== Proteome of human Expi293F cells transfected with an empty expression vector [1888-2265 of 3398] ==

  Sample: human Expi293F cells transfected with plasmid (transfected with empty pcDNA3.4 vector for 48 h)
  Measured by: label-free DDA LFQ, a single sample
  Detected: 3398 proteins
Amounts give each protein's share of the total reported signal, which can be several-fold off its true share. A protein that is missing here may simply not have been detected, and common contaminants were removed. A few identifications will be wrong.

gene	protein	abundance (ppm)
EHD4	EH domain-containing protein 4	61
CD44	CD44 antigen	61
KYAT3	Kynurenine--oxoglutarate transaminase 3	61
THOP1	Thimet oligopeptidase	60
MRPL45	Large ribosomal subunit protein mL45	60
MYDGF	Myeloid-derived growth factor	60
COASY	Bifunctional coenzyme A synthase	60
NCDN	Neurochondrin	60
KIF11	Kinesin-like protein KIF11	60
POLDIP2	Polymerase delta-interacting protein 2	60
NAA25	N-alpha-acetyltransferase 25, NatB auxiliary subunit	60
HLTF	Helicase-like transcription factor	60
NUDCD3	NudC domain-containing protein 3	60
GID8	Glucose-induced degradation protein 8 homolog	60
GTF3C2	General transcription factor 3C polypeptide 2	60
CHD1	Chromodomain-helicase-DNA-binding protein 1	59
PDE12	2',5'-phosphodiesterase 12	59
TMOD3	Tropomodulin-3	59
MRPS2	Small ribosomal subunit protein uS2m	59
TPM1	Tropomyosin alpha-1 chain	59
SPART	Spartin	59
RSF1	Remodeling and spacing factor 1	59
MCTS1	Malignant T-cell-amplified sequence 1	59
CHMP5	Charged multivesicular body protein 5	59
PCYOX1	Prenylcysteine oxidase 1	59
TXLNG	Gamma-taxilin	59
MYO18A	Unconventional myosin-XVIIIa	59
CLPB	Mitochondrial disaggregase	59
IRGQ	Immunity-related GTPase family Q protein	59
MXRA7	Matrix-remodeling-associated protein 7	59
PDXDC1	Pyridoxal-dependent decarboxylase domain-containing protein 1	59
LPCAT1	Lysophosphatidylcholine acyltransferase 1	59
PALS2	Protein PALS2	59
GUK1	Guanylate kinase	58
RIOX2	Ribosomal oxygenase 2	58
OSGEP	tRNA N6-adenosine threonylcarbamoyltransferase	58
COMMD8	COMM domain-containing protein 8	58
OSBPL9	Oxysterol-binding protein-related protein 9	58
NDUFS5	NADH dehydrogenase [ubiquinone] iron-sulfur protein 5	58
NLN	Neurolysin, mitochondrial	58
PPIL3	Peptidyl-prolyl cis-trans isomerase-like 3	58
PLAA	Phospholipase A-2-activating protein	58
PPP2R1B	Serine/threonine-protein phosphatase 2A 65 kDa regulatory subunit A beta isoform	58
SCAF1	Splicing factor, arginine/serine-rich 19	58
HNRNPLL	Heterogeneous nuclear ribonucleoprotein L-like	58
TJP1	Tight junction protein 1	58
CMSS1	Protein CMSS1	58
KNOP1	Lysine-rich nucleolar protein 1	58
NGDN	Neuroguidin	57
SCAMP2	Secretory carrier-associated membrane protein 2	57
UBXN7	UBX domain-containing protein 7	57
MRPL50	Large ribosomal subunit protein mL50	57
BAG3	BAG family molecular chaperone regulator 3	57
SIN3A	Paired amphipathic helix protein Sin3a	57
CHID1	Chitinase domain-containing protein 1	57
PDXK	Pyridoxal kinase	57
DLG3	Disks large homolog 3	57
IFT27	Intraflagellar transport protein 27 homolog	57
NENF	Neudesin	57
PAF1	RNA polymerase II-associated factor 1 homolog	57
ILKAP	Integrin-linked kinase-associated serine/threonine phosphatase 2C	57
GTF3C4	General transcription factor 3C polypeptide 4	57
RRP8	Ribosomal RNA-processing protein 8	57
SARS2	Serine--tRNA ligase, mitochondrial	57
BCKDK	Branched-chain alpha-ketoacid dehydrogenase kinase	57
AARS2	Alanine--tRNA ligase, mitochondrial	57
COPS7A	COP9 signalosome complex subunit 7a	57
NDUFAB1	Acyl carrier protein, mitochondrial	56
PHIP	PH-interacting protein	56
PEF1	Peflin	56
DDX20	Probable ATP-dependent RNA helicase DDX20	56
MRPL49	Large ribosomal subunit protein mL49	56
DRG2	Developmentally-regulated GTP-binding protein 2	56
UTP4	U3 small nucleolar RNA-associated protein 4 homolog	56
PQBP1	Polyglutamine-binding protein 1	56
ARFGAP2	ADP-ribosylation factor GTPase-activating protein 2	56
STAM	Signal transducing adapter molecule 1	56
NHLRC2	NHL repeat-containing protein 2	56
DSTN	Destrin	56
SDF4	45 kDa calcium-binding protein	56
TMEM205	Transmembrane protein 205	56
FOXK2	Forkhead box protein K2	56
NDUFB8	NADH dehydrogenase [ubiquinone] 1 beta subcomplex subunit 8, mitochondrial	55
XRCC1	DNA repair protein XRCC1	55
SCARB2	Lysosome membrane protein 2	55
KGD4	Alpha-ketoglutarate dehydrogenase component 4	55
SFN	14-3-3 protein sigma	55
NOL7	U3 small nucleolar RNA-associated protein NOL7	55
RDH11	Retinol dehydrogenase 11	55
CTSC	Dipeptidyl peptidase 1	55
MEAK7	MTOR-associated protein MEAK7	55
LARP7	La-related protein 7	55
MRPL28	Large ribosomal subunit protein bL28m	54
RAP1GDS1	Rap1 GTPase-GDP dissociation stimulator 1	54
STX7	Syntaxin-7	54
ME1	NADP-dependent malic enzyme	54
FDXR	NADPH:adrenodoxin oxidoreductase, mitochondrial	54
SAP30BP	SAP30-binding protein	54
ARID1A	AT-rich interactive domain-containing protein 1A	54
CWC15	Spliceosome-associated protein CWC15 homolog	54
RABGAP1	Rab GTPase-activating protein 1	54
USP39	Ubiquitin carboxyl-terminal hydrolase 39	54
SMS	Spermine synthase	54
BRAT1	Integrator complex assembly factor BRAT1	54
POLR1B	DNA-directed RNA polymerase I subunit RPA2	54
SURF4	Surfeit locus protein 4	54
RAI14	Ankycorbin	54
NOB1	RNA-binding protein NOB1	53
NUP85	Nuclear pore complex protein Nup85	53
CD47	Leukocyte surface antigen CD47	53
GNB2/GNB4	Guanine nucleotide-binding protein G(I)/G(S)/G(T) subunit beta-2	53
LSS	Lanosterol synthase	53
SLC44A2	Choline transporter-like protein 2	53
GTF2F2	General transcription factor IIF subunit 2	53
RRS1	Ribosome biogenesis regulatory protein homolog	53
ALDH6A1	Methylmalonate-semialdehyde/malonate-semialdehyde dehydrogenase [acylating], mitochondrial	53
MAN2B1	Lysosomal alpha-mannosidase	53
TIA1	Cytotoxic granule associated RNA binding protein TIA1	52
RELA	Transcription factor p65	52
ZNRD2	Protein ZNRD2	52
GATAD2B	Transcriptional repressor p66-beta	52
NXF1	Nuclear RNA export factor 1	52
PHF3	PHD finger protein 3	52
KRI1	Protein KRI1 homolog	52
PSME2	Proteasome activator complex subunit 2	52
PPAN	Suppressor of SWI4 1 homolog	52
ATP6V1E1	V-type proton ATPase subunit E 1	52
CD276	CD276 antigen	52
TRMT6	tRNA (adenine(58)-N(1))-methyltransferase non-catalytic subunit TRM6	52
CASP3	Caspase-3	52
SUZ12	Polycomb protein SUZ12	52
SLC7A5	Large neutral amino acids transporter small subunit 1	52
MAGT1	Dolichyl-diphosphooligosaccharide--protein glycosyltransferase subunit MAGT1	52
SCAF8	SR-related and CTD-associated factor 8	52
MRPS35	Small ribosomal subunit protein mS35	52
ARPC1B	Actin-related protein 2/3 complex subunit 1B	52
PPP1CB	Serine/threonine-protein phosphatase PP1-beta catalytic subunit	52
OGFOD1	Prolyl 3-hydroxylase OGFOD1	51
GPX1	Glutathione peroxidase 1	51
MRPS5	Small ribosomal subunit protein uS5m	51
CPSF1	Cleavage and polyadenylation specificity factor subunit 1	51
NUDT1	Oxidized purine nucleoside triphosphate hydrolase	51
GBF1	Golgi-specific brefeldin A-resistance guanine nucleotide exchange factor 1	51
TRIR	Telomerase RNA component interacting RNase	51
ACOT9	Acyl-coenzyme A thioesterase 9, mitochondrial	51
POLR2C	DNA-directed RNA polymerase II subunit RPB3	51
GTF2E1	General transcription factor IIE subunit 1	51
OGFR	Opioid growth factor receptor	51
GGH	Gamma-glutamyl hydrolase	51
GOSR1	Golgi SNAP receptor complex member 1	51
GET3	ATPase GET3	51
UBA5	Ubiquitin-like modifier-activating enzyme 5	51
PAPSS2	Bifunctional 3'-phosphoadenosine 5'-phosphosulfate synthase 2	51
UBE2T	Ubiquitin-conjugating enzyme E2 T	51
STAG2	Cohesin subunit SA-2	50
PDHX	Pyruvate dehydrogenase protein X component, mitochondrial	50
TLE3	Transducin-like enhancer protein 3	50
GGA1	ADP-ribosylation factor-binding protein GGA1	50
POLR1G	DNA-directed RNA polymerase I subunit RPA34	50
CSTF1	Cleavage stimulation factor subunit 1	50
DDX52	Probable ATP-dependent RNA helicase DDX52	50
POLRMT	DNA-directed RNA polymerase, mitochondrial	50
GINS3	DNA replication complex GINS protein PSF3	50
MRPL43	Large ribosomal subunit protein mL43	50
SMCHD1	Structural maintenance of chromosomes flexible hinge domain-containing protein 1	50
ALDH5A1	Succinate-semialdehyde dehydrogenase, mitochondrial	50
TOR1AIP2	Torsin-1A-interacting protein 2	50
SDF2	Stromal cell-derived factor 2	50
TM9SF3	Transmembrane 9 superfamily member 3	49
ILVBL	2-hydroxyacyl-CoA lyase 2	49
FMR1	Fragile X messenger ribonucleoprotein 1	49
SMARCA1	SWI/SNF-related matrix-associated actin-dependent regulator of chromatin subfamily A member 1	49
DEGS1	Sphingolipid delta(4)-desaturase DES1	49
IKBIP	Inhibitor of nuclear factor kappa-B kinase-interacting protein	49
MT-CO3	Cytochrome c oxidase subunit 3	49
TMEM214	Transmembrane protein 214	49
BASP1	Brain acid soluble protein 1	49
SKIC3	Superkiller complex protein 3	49
MRPS9	Small ribosomal subunit protein uS9m	49
MRPL14	Large ribosomal subunit protein uL14m	49
VPS33B	Vacuolar protein sorting-associated protein 33B	49
EMC2	ER membrane protein complex subunit 2	49
FAM3C	Protein FAM3C	49
GINS2	DNA replication complex GINS protein PSF2	49
PDCD10	Programmed cell death protein 10	48
EIF2B4	Translation initiation factor eIF2B subunit delta	48
PRMT3	Protein arginine N-methyltransferase 3	48
DNAJC3	DnaJ homolog subfamily C member 3	48
GMDS	GDP-mannose 4,6 dehydratase	48
MRPS16	Small ribosomal subunit protein bS16m	48
ARL3	ADP-ribosylation factor-like protein 3	48
TSG101	Tumor susceptibility gene 101 protein	48
LIN28B	Protein lin-28 homolog B	48
QPRT	Nicotinate-nucleotide pyrophosphorylase [carboxylating]	48
NFU1	NFU1 iron-sulfur cluster scaffold homolog, mitochondrial	48
AP2A2	AP-2 complex subunit alpha-2	48
ATP6V1H	V-type proton ATPase subunit H	48
PDCD4	Programmed cell death protein 4	48
DDAH2	Putative hydrolase DDAH2	48
POLR3C	DNA-directed RNA polymerase III subunit RPC3	48
PUS1	Pseudouridylate synthase 1 homolog	48
MYH14	Myosin-14	48
ATXN2	Ataxin-2	48
DST	Dystonin	48
IST1	IST1 homolog	48
NDUFB3	NADH dehydrogenase [ubiquinone] 1 beta subcomplex subunit 3	48
QRICH1	Transcriptional regulator QRICH1	47
MRPS17	Small ribosomal subunit protein uS17m	47
MRPL44	Large ribosomal subunit protein mL44	47
NDUFA5	NADH dehydrogenase [ubiquinone] 1 alpha subcomplex subunit 5	47
POLR1A	DNA-directed RNA polymerase I subunit RPA1	47
MRPL1	Large ribosomal subunit protein uL1m	47
PRCP	Lysosomal Pro-X carboxypeptidase	47
CAB39	Calcium-binding protein 39	47
GLB1	Beta-galactosidase	47
MRPL23	Large ribosomal subunit protein uL23m	47
PRC1	Protein regulator of cytokinesis 1	47
THOC2	THO complex subunit 2	47
RNASEH2B	Ribonuclease H2 subunit B	47
HSPA14	Heat shock 70 kDa protein 14	47
RPL34	Large ribosomal subunit protein eL34	47
AAAS	Aladin	47
SCPEP1	Retinoid-inducible serine carboxypeptidase	47
GINS4	DNA replication complex GINS protein SLD5	47
AFG2A	ATPase family gene 2 protein homolog A	47
TPX2	Targeting protein for Xklp2	47
VPS25	Vacuolar protein-sorting-associated protein 25	47
ABI2	Abl interactor 2	46
HSPB1	Heat shock protein beta-1	46
MTOR	Serine/threonine-protein kinase mTOR	46
SLC4A7	Sodium bicarbonate cotransporter 3	46
MRPS30	Large ribosomal subunit protein mL65	46
DIMT1	Dimethyladenosine transferase	46
RAB13	Ras-related protein Rab-13	46
TTC4	Tetratricopeptide repeat protein 4	46
GCLM	Glutamate--cysteine ligase regulatory subunit	46
MRPS21	Small ribosomal subunit protein bS21m	46
EMG1	Ribosomal RNA small subunit methyltransferase NEP1	46
CRLF3	Cytokine receptor-like factor 3	46
RAB3GAP1	Rab3 GTPase-activating protein catalytic subunit	46
CLTB	Clathrin light chain B	46
PLOD3	Multifunctional procollagen lysine hydroxylase and glycosyltransferase LH3	46
ERC1	ELKS/Rab6-interacting/CAST family member 1	46
IMPDH1	Inosine-5'-monophosphate dehydrogenase 1	46
GYS1	Glycogen [starch] synthase, muscle	46
GLYR1	Cytokine-like nuclear factor N-PAC	45
ACTBL2	Beta-actin-like protein 2	45
POLE3	DNA polymerase epsilon subunit 3	45
NFS1	Cysteine desulfurase	45
RAB5B	Ras-related protein Rab-5B	45
RAB23	Ras-related protein Rab-23	45
RTF1	RNA polymerase-associated protein RTF1 homolog	45
NUP188	Nucleoporin NUP188	45
POLE4	DNA polymerase epsilon subunit 4	45
RBM22	Pre-mRNA-splicing factor RBM22	45
EIF2D	Eukaryotic translation initiation factor 2D	45
JUP	Junction plakoglobin	45
COMMD3	COMM domain-containing protein 3	45
NIT1	Deaminated glutathione amidase	45
EEFSEC	Selenocysteine-specific elongation factor	45
RIC8A	Chaperone Ric-8A	45
MYEF2	Myelin expression factor 2	45
DPM1	Dolichol-phosphate mannosyltransferase subunit 1	45
ANK3	Ankyrin-3	45
TP53	Cellular tumor antigen p53	44
ACOX1	Peroxisomal acyl-coenzyme A oxidase 1	44
COA3	Cytochrome c oxidase assembly factor 3 homolog, mitochondrial	44
PTPN1	Tyrosine-protein phosphatase non-receptor type 1	44
RPF2	Ribosome production factor 2 homolog	44
RER1	Protein RER1	44
SEC11A	Signal peptidase complex catalytic subunit SEC11A	44
BLOC1S2	Biogenesis of lysosome-related organelles complex 1 subunit 2	44
PMVK	Phosphomevalonate kinase	44
PRKAR1A	cAMP-dependent protein kinase type I-alpha regulatory subunit	44
NEMF	Ribosome quality control complex subunit NEMF	44
NUP35	Nucleoporin NUP35	44
CHLSN	Protein cholesin	44
CTNNA2	Catenin alpha-2	44
TRIM33	E3 ubiquitin-protein ligase TRIM33	44
ANK2	Ankyrin-2	44
ARFIP1	Arfaptin-1	44
ANKHD1	Ankyrin repeat and KH domain-containing protein 1	44
GNA13	Guanine nucleotide-binding protein subunit alpha-13	44
EMC7	Endoplasmic reticulum membrane protein complex subunit 7	44
VIRMA	Protein virilizer homolog	43
TPMT	Thiopurine S-methyltransferase	43
PLPBP	Pyridoxal phosphate homeostasis protein	43
AUP1	Lipid droplet-regulating VLDL assembly factor AUP1	43
NUP58	Nucleoporin p58/p45	43
ATP6V0D1	V-type proton ATPase subunit d 1	43
DAD1	Dolichyl-diphosphooligosaccharide--protein glycosyltransferase subunit DAD1	43
DDI2	Protein DDI1 homolog 2	43
DCAF7	DDB1- and CUL4-associated factor 7	43
ATL2	Atlastin-2	43
TPP2	Tripeptidyl-peptidase 2	43
ALCAM	CD166 antigen	43
NLE1	Notchless protein homolog 1	43
TMED5	Transmembrane emp24 domain-containing protein 5	43
TMCO1	Calcium load-activated calcium channel	43
SH3GLB2	Endophilin-B2	43
SHMT1	Serine hydroxymethyltransferase, cytosolic	43
PPP4R2	Serine/threonine-protein phosphatase 4 regulatory subunit 2	42
JUN	Transcription factor Jun	42
KIF2C	Kinesin-like protein KIF2C	42
NOSIP	Nitric oxide synthase-interacting protein	42
PPP6C	Serine/threonine-protein phosphatase 6 catalytic subunit	42
PUDP	Pseudouridine-5'-phosphatase	42
ABCB7	Iron-sulfur clusters transporter ABCB7, mitochondrial	42
TP53RK	EKC/KEOPS complex subunit TP53RK	42
KIF1A	Kinesin-like protein KIF1A	42
TNPO3	Transportin-3	42
ECHDC1	Ethylmalonyl-CoA decarboxylase	42
MAGED1	Melanoma-associated antigen D1	42
SKIC2	Superkiller complex protein 2	42
GNPDA1	Glucosamine-6-phosphate deaminase 1	42
RPS6KA3	Ribosomal protein S6 kinase alpha-3	42
GNPNAT1	Glucosamine 6-phosphate N-acetyltransferase	42
FBXO22	F-box only protein 22	42
NDUFS4	NADH dehydrogenase [ubiquinone] iron-sulfur protein 4, mitochondrial	42
CCDC12	Coiled-coil domain-containing protein 12	42
GET4	Golgi to ER traffic protein 4 homolog	42
ORC4	Origin recognition complex subunit 4	41
NOP16	Nucleolar protein 16	41
RACGAP1	Rac GTPase-activating protein 1	41
PYM1	Partner of Y14 and mago	41
PDS5B	Sister chromatid cohesion protein PDS5 homolog B	41
MTAP	S-methyl-5'-thioadenosine phosphorylase	41
MRPS28	Small ribosomal subunit protein bS1m	41
NDUFB9	NADH dehydrogenase [ubiquinone] 1 beta subcomplex subunit 9	41
ISOC2	Isochorismatase domain-containing protein 2	41
POLR3A	DNA-directed RNA polymerase III subunit RPC1	41
C19orf53	Leydig cell tumor 10 kDa protein homolog	41
YTHDC1	YTH domain-containing protein 1	41
NCAPG2	Condensin-2 complex subunit G2	41
ACAD11	Acyl-CoA dehydrogenase family member 11	41
PPP1R10	Serine/threonine-protein phosphatase 1 regulatory subunit 10	41
EIF1	Eukaryotic translation initiation factor 1	41
PIK3R4	Phosphoinositide 3-kinase regulatory subunit 4	41
FLII	Protein flightless-1 homolog	41
PVR	Poliovirus receptor	41
CIZ1	Cip1-interacting zinc finger protein	41
CETN2	Centrin-2	41
DDX39A	ATP-dependent RNA helicase DDX39A	41
PAIP1	Polyadenylate-binding protein-interacting protein 1	41
SNAPIN	SNARE-associated protein Snapin	41
ABRAXAS2	BRISC complex subunit Abraxas 2	41
NUDCD2	NudC domain-containing protein 2	40
ACOT1/ACOT2	Acyl-coenzyme A thioesterase 1	40
ALDH16A1	Aldehyde dehydrogenase family 16 member A1	40
CASC3	Protein CASC3	40
LCLAT1	Lysocardiolipin acyltransferase 1	40
ANXA4	Annexin A4	40
RSRC2	Arginine/serine-rich coiled-coil protein 2	40
RNASET2	Ribonuclease T2	40
CCDC43	Coiled-coil domain-containing protein 43	40
UBE2Z	Ubiquitin-conjugating enzyme E2 Z	40
RAB32	Ras-related protein Rab-32	40
UBLCP1	Ubiquitin-like domain-containing CTD phosphatase 1	40
SLC25A4	ADP/ATP translocase 1	40
IMPA1	Inositol monophosphatase 1	40
FKBP9	Peptidyl-prolyl cis-trans isomerase FKBP9	40
EXOSC2	Exosome complex component RRP4	40
UPF3B	Regulator of nonsense transcripts 3B	40
BCKDHA	2-oxoisovalerate dehydrogenase subunit alpha, mitochondrial	40
DHODH	Dihydroorotate dehydrogenase (quinone), mitochondrial	40
GADD45GIP1	Large ribosomal subunit protein mL64	40
FRG1	Protein FRG1	40
WASHC2A/WASHC2C	WASH complex subunit 2A	40
UBXN1	UBX domain-containing protein 1	40
RABGGTB	Geranylgeranyl transferase type-2 subunit beta	40
MORC4	MORC family CW-type zinc finger protein 4	40
PPCS	Phosphopantothenate--cysteine ligase	40
GTF3C5	General transcription factor 3C polypeptide 5	40
MMGT1	ER membrane protein complex subunit 5	40
FUCA2	Plasma alpha-L-fucosidase	40
RANBP3	Ran-binding protein 3	40
SNX27	Sorting nexin-27	40
HEATR3	HEAT repeat-containing protein 3	40